# Calcineurin B homologous protein 1 (CHP1) in Equus caballus

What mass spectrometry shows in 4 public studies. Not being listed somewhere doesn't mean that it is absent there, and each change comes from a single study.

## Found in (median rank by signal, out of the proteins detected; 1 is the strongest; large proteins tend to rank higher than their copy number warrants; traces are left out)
- left ventricle — rank 1200 of 4500 (1 study)
- right ventricle — rank 1300 of 4600 (1 study)
- right atrium — rank 1600 of 4800 (1 study)
- left atrium — rank 1600 of 4500 (1 study)
- myofibroblasts — rank 1400 of 3200 (1 study)
- articular cartilage — rank 1500 of 3000 (1 study)
- superficial digital flexor tendon — rank 2000 of 4600 (1 study)
- deep digital flexor tendon — rank 2000 of 3900 (1 study)
- common digital extensor tendon — rank 2200 of 3800 (1 study)